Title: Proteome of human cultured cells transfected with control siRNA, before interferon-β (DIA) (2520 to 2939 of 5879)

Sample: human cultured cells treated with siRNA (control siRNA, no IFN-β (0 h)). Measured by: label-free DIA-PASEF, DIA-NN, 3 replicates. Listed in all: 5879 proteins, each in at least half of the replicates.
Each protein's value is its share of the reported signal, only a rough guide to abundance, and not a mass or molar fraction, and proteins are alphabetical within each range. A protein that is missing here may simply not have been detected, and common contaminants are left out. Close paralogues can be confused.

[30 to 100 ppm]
AATF [Q9NY61]; ABCB10 [Q9NRK6]; ABCB8 [Q9NUT2]; ABCG2 [Q9UNQ0]; ABI1 [Q8IZP0]; ABR [Q12979]; ADD1 [P35611]; ADH5 [P11766]; ADK [P55263]; ADSS2 [P30520]; AEBP2 [Q6ZN18]; AFG2A [Q8NB90]; AIP [O00170]; AKAP1 [Q92667]; ANAPC1 [Q9H1A4]; ANKFY1 [Q9P2R3]; ANXA8/ANXA8L1 [P13928]; AP1B1 [Q10567]; APOOL [Q6UXV4]; APPL1 [Q9UKG1]; ARFIP1 [P53367]; ARHGAP21 [Q5T5U3].
ARL3 [P36405]; ARL6IP4 [Q66PJ3]; ASCC3 [Q8N3C0]; ATG9A [Q7Z3C6]; ATOX1 [O00244]; ATP6V1C1 [P21283]; ATRN [O75882]; ATXN10 [Q9UBB4]; ATXN2 [Q99700]; BAG3 [O95817]; BAG5 [Q9UL15]; BCAS2 [O75934]; BHMT [Q93088]; BOD1L1 [Q8NFC6]; BRD4 [O60885]; BTF3 [P20290]; BUD23 [O43709]; C1GALT1 [Q9NS00]; CALCOCO2 [Q13137]; CANT1 [Q8WVQ1]; CARS1 [P49589]; CAV2 [P51636].
CBR4 [Q8N4T8]; CCDC137 [Q6PK04]; CCDC22 [O60826]; CCDC90B [Q9GZT6]; CCPG1 [Q9ULG6]; CDC23 [Q9UJX2]; CDC42BPA [Q5VT25]; CDC42BPB [Q9Y5S2]; CDK5RAP3 [Q96JB5]; CDK9 [P50750]; CEACAM1 [P13688]; CEMIP2 [Q9UHN6]; CENPB [P07199]; CFDP1 [Q9UEE9]; CHD1 [O14646]; CHMP2A [O43633]; CHMP5 [Q9NZZ3]; CHMP6 [Q96FZ7]; CIAO2B [Q9Y3D0]; CIT [O14578]; CLDN1 [O95832]; CLMN [Q96JQ2].
CLPTM1L [Q96KA5]; CMC1 [Q7Z7K0]; COG5 [Q9UP83]; COPS8 [Q99627]; COPZ1 [P61923]; COX11 [Q9Y6N1]; CP [P00450]; CREB1 [P16220]; CRIP2 [P52943]; CROT [Q9UKG9]; CSGALNACT1 [Q8TDX6]; CSNK1G3 [Q9Y6M4]; CTR9 [Q6PD62]; CTSC [P53634]; CUL4B [Q13620]; CUTC [Q9NTM9]; CUX1 [Q13948]; CXADR [P78310]; CYBA [P13498]; DCAF13 [Q9NV06]; DCAF7 [P61962]; DCTPP1 [Q9H773].
DDB2 [Q92466]; DDX20 [Q9UHI6]; DDX31 [Q9H8H2]; DDX41 [Q9UJV9]; DDX51 [Q8N8A6]; DHFR [P00374]; DHTKD1 [Q96HY7]; DHX16 [O60231]; DHX33 [Q9H6R0]; DHX36 [Q9H2U1]; DIAPH1 [O60610]; DIMT1 [Q9UNQ2]; DLG5 [Q8TDM6]; DNAAF5 [Q86Y56]; DNAJB12 [Q9NXW2]; DNAJB6 [O75190]; DNAJC5 [Q9H3Z4]; DNAJC8 [O75937]; DNAJC9 [Q8WXX5]; DPP3 [Q9NY33]; DRG1 [Q9Y295]; DYNC1LI2 [O43237].
DYNLRB1 [Q9NP97]; EEA1 [Q15075]; EFL1 [Q7Z2Z2]; EHD4 [Q9H223]; EI24 [O14681]; EIF1 [P41567]; EIF2AK2 [P19525]; EIF3D [O15371]; EIF3G [O75821]; EIF3J [O75822]; EML4 [Q9HC35]; ENDOG [Q14249]; ENSA [O43768]; EPB41L2 [O43491]; EPHB2 [P29323]; EPS8 [Q12929]; ERBIN [Q96RT1]; ETFDH [Q16134]; EXOSC2 [Q13868]; EXOSC8 [Q96B26]; FA2H [Q7L5A8]; FAM20B [O75063].
FAM210A [Q96ND0]; FAM241B [Q96D05]; FAM83H [Q6ZRV2]; FAM98A [Q8NCA5]; FBXO22 [Q8NEZ5]; FIP1L1 [Q6UN15]; FKBP8 [Q14318]; FNDC3B [Q53EP0]; FXN [Q16595]; FXYD2 [P54710]; GADD45GIP1 [Q8TAE8]; GALNT5 [Q7Z7M9]; GATAD2A [Q86YP4]; GATAD2B [Q8WXI9]; GATB [O75879]; GBE1 [Q04446]; GCA [P28676]; GCC1 [Q96CN9]; GCDH [Q92947]; GCLC [P48506]; GET4 [Q7L5D6]; GIT1 [Q9Y2X7].
GJA1 [P17302]; GMPPA [Q96IJ6]; GMPPB [Q9Y5P6]; GNPAT [O15228]; GOLGA2 [Q08379]; GOLGA3 [Q08378]; GOPC [Q9HD26]; GOSR2 [O14653]; GPAT4 [Q86UL3]; GRIA3 [P42263]; GSTA5 [Q7RTV2]; GTF2F1 [P35269]; HARS1 [P12081]; HBS1L [Q9Y450]; HDAC1 [Q13547]; HGD [Q93099]; HGH1 [Q9BTY7]; HMGCS1 [Q01581]; HNRNPH2 [P55795]; HNRNPLL [Q8WVV9]; HSDL1 [Q3SXM5]; HSPA13 [P48723].
IAH1 [Q2TAA2]; ICMT [O60725]; IDI1 [Q13907]; IGSF3 [O75054]; IMPA1 [P29218]; INTS1 [Q8N201]; INTS11 [Q5TA45]; INTS15 [Q96N11]; IRF3 [Q14653]; IRGQ [Q8WZA9]; ISCA1 [Q9BUE6]; IST1 [P53990]; ITPA [Q9BY32]; ITPRID2 [P28290]; KDM2A [Q9Y2K7]; KIAA1217 [Q5T5P2]; KIF14 [Q15058]; KIFC3 [Q9BVG8]; KIRREL1 [Q96J84]; KLC4 [Q9NSK0]; KMT2B [Q9UMN6]; KRT20 [P35900].
LCN2 [P80188]; LDLR [P01130]; LEMD3 [Q9Y2U8]; LEO1 [Q8WVC0]; LIMS1 [P48059]; LLPH [Q9BRT6]; LMAN2L [Q9H0V9]; LNPK [Q9C0E8]; LPCAT4 [Q643R3]; LRRFIP1 [Q32MZ4]; LSM7 [Q9UK45]; LUC7L3 [O95232]; LYAR [Q9NX58]; LYN [P07948]; MAD1L1 [Q9Y6D9]; MAN1B1 [Q9UKM7]; MAP2K1 [Q02750]; MCAT [Q8IVS2]; MED1 [Q15648]; MED16 [Q9Y2X0]; MED23 [Q9ULK4]; MELTF [P08582].
MET [P08581]; MFSD10 [Q14728]; MGME1 [Q9BQP7]; MIEN1 [Q9BRT3]; MMTAG2 [Q9BU76]; MPC2 [O95563]; MRPL51 [Q4U2R6]; MRPS35 [P82673]; MSMO1 [Q15800]; MSRB3 [Q8IXL7]; MTG1 [Q9BT17]; MTHFS [P49914]; MYCBP [Q99417]; MYH14 [Q7Z406]; MYO15B [Q96JP2]; MYO6 [Q9UM54]; NAA15 [Q9BXJ9]; NANS [Q9NR45]; NAT14 [Q8WUY8]; NBN [O60934]; NDRG1 [Q92597]; NECTIN2 [Q92692].
NEMP1 [O14524]; NFKB2 [Q00653]; NIPSNAP3A [Q9UFN0]; NOC3L [Q8WTT2]; NOC4L [Q9BVI4]; NOL10 [Q9BSC4]; NOP14 [P78316]; NRP2 [O60462]; NSD3 [Q9BZ95]; NSMCE4A [Q9NXX6]; NSUN4 [Q96CB9]; NUBP1 [P53384]; NUBPL [Q8TB37]; NUDT19 [A8MXV4]; NUFIP2 [Q7Z417]; NUP43 [Q8NFH3]; NUP62 [P37198]; OCLN [Q16625]; OCRL [Q01968]; OGFR [Q9NZT2]; ORC5 [O43913]; OSBPL3 [Q9H4L5].
PAFAH1B1 [P43034]; PAIP1 [Q9H074]; PAK2 [Q13177]; PAK4 [O96013]; PAPSS2 [O95340]; PARD6B [Q9BYG5]; PAXX [Q9BUH6]; PDE12 [Q6L8Q7]; PECR [Q9BY49]; PEX16 [Q9Y5Y5]; PFDN6 [O15212]; PFKFB2 [O60825]; PICALM [Q13492]; PIGK [Q92643]; PKN2 [Q16513]; PLBD2 [Q8NHP8]; PLPBP [O94903]; PLPP3 [O14495]; PNKP [Q96T60]; PNPLA6 [Q8IY17]; PNPO [Q9NVS9]; POFUT2 [Q9Y2G5].
POLDIP3 [Q9BY77]; POLR1D [P0DPB6]; POLR2K [P53803]; POLR3A [O14802]; POLRMT [O00411]; POP1 [Q99575]; POTEF [A5A3E0]; PPAN [Q9NQ55]; PPIL4 [Q8WUA2]; PPP1R10 [Q96QC0]; PRPF38B [Q5VTL8]; PRPF4 [O43172]; PTPN9 [P43378]; PUS7 [Q96PZ0]; PWP1 [Q13610]; RAB22A [Q9UL26]; RAB3B [P20337]; RAB3D [O95716]; RAB4A [P20338]; RAB4B [P61018]; RAB8A [P61006]; RAB8B [Q92930].
RANBP3 [Q9H6Z4]; RBBP4 [Q09028]; RCC1L [Q96I51]; RFC5 [P40937]; RIC8A [Q9NPQ8]; RNF149 [Q8NC42]; RNF170 [Q96K19]; RNF214 [Q8ND24]; RPRD1B [Q9NQG5]; RRP15 [Q9Y3B9]; RTN4IP1 [Q8WWV3]; RUFY1 [Q96T51]; SBNO1 [A3KN83]; SCAF4 [O95104]; SCRN1 [Q12765]; SDC4 [P31431]; SDR39U1 [Q9NRG7]; SEC23B [Q15437]; SEMA4B [Q9NPR2]; SF3B5 [Q9BWJ5]; SFT2D3 [Q587I9]; SH3BGRL [O75368].
SHANK2 [Q9UPX8]; SIL1 [Q9H173]; SIPA1L3 [O60292]; SLC25A15 [Q9Y619]; SLC33A1 [O00400]; SLC35B1 [P78383]; SMAD2 [Q15796]; SMAP [O00193]; SMARCB1 [Q12824]; SMARCD1 [Q96GM5]; SMC2 [O95347]; SNX5 [Q9Y5X3]; STAM2 [O75886]; STK26 [Q9P289]; STMN1 [P16949]; STRBP [Q96SI9]; STS [P08842]; STUB1 [Q9UNE7]; STX18 [Q9P2W9]; STX3 [Q13277]; STXBP2 [Q15833]; SUGP1 [Q8IWZ8].
SUN2 [Q9UH99]; SURF1 [Q15526]; TBC1D9B [Q66K14]; TBCD [Q9BTW9]; TBL1XR1 [Q9BZK7]; THOC3 [Q96J01]; THUMPD1 [Q9NXG2]; TIMM10B [Q9Y5J6]; TIMM8B [Q9Y5J9]; TIMMDC1 [Q9NPL8]; TK2 [O00142]; TMA7 [Q9Y2S6]; TMEM179B [Q7Z7N9]; TMEM192 [Q8IY95]; TMUB2 [Q71RG4]; TOR1A [O14656]; TP53RK [Q96S44]; TPT1 [P13693]; TRIM16 [O95361]; TRIOBP [Q9H2D6]; TRMT1L [Q7Z2T5]; TRRAP [Q9Y4A5].
TRUB1 [Q8WWH5]; TSNAX [Q99598]; TSPAN6 [O43657]; TSSC4 [Q9Y5U2]; TSSK4 [Q6SA08]; TTLL12 [Q14166]; TUSC3 [Q13454]; TVP23B [Q9NYZ1]; TWF1 [Q12792]; TYMP [P19971]; UBA6 [A0AVT1]; UBAC2 [Q8NBM4]; UBE2J1 [Q9Y385]; UBE2O [Q9C0C9]; UBE2R2 [Q712K3]; UBR4 [Q5T4S7]; UBXN1 [Q04323]; UCHL3 [P15374]; UNC45A [Q9H3U1]; UQCC2 [Q9BRT2]; URB2 [Q14146]; USP11 [P51784].
USP14 [P54578]; USP39 [Q53GS9]; UTP14A [Q9BVJ6]; VIPAS39 [Q9H9C1]; VLDLR [P98155]; VPS25 [Q9BRG1]; VPS28 [Q9UK41]; VWA8 [A3KMH1]; WAC [Q9BTA9]; WARS2 [Q9UGM6]; WASHC4 [Q2M389]; WDR46 [O15213]; WFS1 [O76024]; WRNIP1 [Q96S55]; WWOX [Q9NZC7]; XAB2 [Q9HCS7]; XPNPEP1 [Q9NQW7]; XPO5 [Q9HAV4]; YTHDC1 [Q96MU7]; YTHDC2 [Q9H6S0]; ZBTB10 [Q96DT7]; ZC3H18 [Q86VM9].
ZFYVE27 [Q5T4F4]; ZNHIT2 [Q9UHR6].